# Drosophila melanogaster Sep15 (Selenoprotein F)

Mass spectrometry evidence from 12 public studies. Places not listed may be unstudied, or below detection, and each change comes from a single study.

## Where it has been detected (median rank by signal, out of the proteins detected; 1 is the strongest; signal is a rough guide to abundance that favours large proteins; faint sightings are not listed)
  larva — no. 1500 of 5100 (2 studies, 1400 to 1600)
  prepupa — no. 2000 of 6900 (1 study)
  embryo — no. 1000 of 1600 (1 study)
  testis — no. 2000 of 5700 (1 study)
  head — no. 2200 of 5300 (3 studies, 1600 to 2200)
  midgut — no. 1600 of 2400 (1 study)
  S2R+ cells — no. 2300 of 4200 (1 study)

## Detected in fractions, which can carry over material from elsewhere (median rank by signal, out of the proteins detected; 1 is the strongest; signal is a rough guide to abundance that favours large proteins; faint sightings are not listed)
  S2 cells, lipid droplets — no. 1000 of 4100 (1 study)
  L2-4 cells, membranes — no. 1000 of 3900 (1 study)

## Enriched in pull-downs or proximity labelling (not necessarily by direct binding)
  Golgi Mgat2-TurboID vs cytosolic V5-TurboID labeling [NeutrAvidin pull-downs of biotinylated proteins from fat body of Drosophila melanogaster larvae 6 h after wing imaginal disc ablation]: 2000× (n=3)
  ER BirA*G3-ER vs cytosolic V5-TurboID labeling [NeutrAvidin pull-downs of biotinylated proteins from fat body of Drosophila melanogaster larvae 6 h after wing imaginal disc ablation]: 940× (n=3)
  Golgi Mgat2-TurboID vs lacZ without TurboID [NeutrAvidin pull-downs of biotinylated proteins from fat body of Drosophila melanogaster larvae 0 h after wing imaginal disc ablation]: 610× (n=3)
  Golgi Mgat2-TurboID vs lacZ without TurboID [NeutrAvidin pull-downs of biotinylated proteins from fat body of non-ablated Drosophila melanogaster larvae, sampled at the 0 h time point]: 19× (n=3)
  Golgi Mgat2-TurboID vs lacZ without TurboID [NeutrAvidin pull-downs of biotinylated proteins from fat body of non-ablated Drosophila melanogaster larvae, sampled at the 6 h time point]: 30× (n=3)
  Golgi Mgat2-TurboID vs cytosolic V5-TurboID [biotinylated proteins pulled down from larval hemolymph of Drosophila melanogaster expressing a biotin ligase in the fat body]: quantified only in Golgi Mgat2-TurboID (n=3)